## Proteins co-purifying with HA-tagged Dnj4 from Cryptococcus neoformans H99 yeast cells

Dnj4 is a nuclear J domain protein of the fungal pathogen Cryptococcus neoformans and the counterpart of human DNAJC9. J domain proteins act as co-chaperones that deliver client proteins to Hsp70 chaperones. Here a deletion strain carrying an HA-tagged Dnj4 at its native locus was grown to log phase in rich YPD medium. Its lysate was immunoprecipitated with anti-HA beads and compared with the same pull-down from the untagged wild-type strain H99.

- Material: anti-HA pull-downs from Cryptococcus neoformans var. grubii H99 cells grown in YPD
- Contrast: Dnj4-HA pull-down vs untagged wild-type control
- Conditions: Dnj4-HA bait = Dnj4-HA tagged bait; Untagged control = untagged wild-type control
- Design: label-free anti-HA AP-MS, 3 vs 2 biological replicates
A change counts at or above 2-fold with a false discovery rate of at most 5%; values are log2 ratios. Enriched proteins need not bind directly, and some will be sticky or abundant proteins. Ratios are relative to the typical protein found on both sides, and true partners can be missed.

Of 372 proteins tested, 35 were enriched.

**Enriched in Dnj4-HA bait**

| Gene name | Name | Log2 fold change |
| --- | --- | --- |
| CNAG_04828 | Histone H3 | +3.9 |
| CNAG_02332 | Uncharacterized protein | +3.1 |
| CNAG_06222 | Large subunit ribosomal protein L32e | +2.7 |
| FRR1 | FK506-binding protein 1 | +2.4 |
| CNAG_06208 | Heat shock 70kDa protein 4 | +2.2 |
| CNAG_00703 | Large subunit ribosomal protein L31e | +2.1 |
| CNAG_04441 | Polyadenylate-binding protein | +1.8 |
| CNAG_03510 | 60S ribosomal protein L36 | +1.8 |
| CNAG_05199 | Iron-sulfur cluster biogenesis chaperone, mitochondrial | +1.7 |
| CNAG_06447 | Large subunit ribosomal protein L22 | +1.7 |
| CNAG_02754 | 40S ribosomal protein S12 | +1.6 |
| CNAG_05762 | Large subunit acidic ribosomal protein P2 | +1.6 |
| CNAG_03015 | Ribosomal protein L37 | +1.5 |
| CNAG_02234 | 60S ribosomal protein L6 | +1.5 |
| CNAG_00819 | 40S ribosomal protein S30 | +1.5 |
| CNAG_07561 | 6-phosphogluconate dehydrogenase, decarboxylating | +1.5 |
| CNAG_06297 | Uncharacterized protein | +1.3 |
| CNAG_01679 | Small subunit ribosomal protein S15 | +1.3 |
| CNAG_04448 | Ribosomal protein L19 | +1.2 |
| CNAG_00722 | Large ribosomal subunit protein bL27m | +1.2 |
| CNAG_00771 | Large subunit ribosomal protein L29 | +1.2 |
| CNAG_07362 | Nucleolin | +1.2 |
| CNAG_01181 | Small subunit ribosomal protein S27Ae | +1.2 |
| CNAG_04021 | Large subunit ribosomal protein L24 | +1.2 |
| SSA1 | Transcriptional coregulator SSA1 | +1.2 |
| CNAG_04011 | Large subunit ribosomal protein L37a | +1.1 |
| CNAG_03198 | 40S ribosomal protein S8 | +1.0 |

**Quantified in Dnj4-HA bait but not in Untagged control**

| Gene | Protein name | Replicates detected |
| --- | --- | --- |
| CNAG_03487 | DNAJ domain-containing protein | 3/3 |
| CNAG_02701 | BAG domain-containing protein | 3/3 |
| CNAG_01428 | Eukaryotic translation initiation factor 5A | 3/3 |
| CNAG_01155 | glycerol kinase | 3/3 |
| CNAG_04985 | Nascent polypeptide-associated complex subunit alpha | 3/3 |
| CNAG_05131 | HMG box domain-containing protein | 3/3 |
| CNAG_00783 | Uncharacterized protein | 3/3 |
| CNAG_01590 | Large ribosomal subunit protein bL32m | 3/3 |

Histone H3 is the most strongly enriched protein, which fits a histone-chaperone role for Dnj4. Hsp70-family chaperones and a BAG domain protein, a type of Hsp70 nucleotide exchange factor, also co-purify. Many ribosomal proteins are modestly enriched as well; abundant, sticky proteins like these often turn up in pull-downs and may not be specific partners.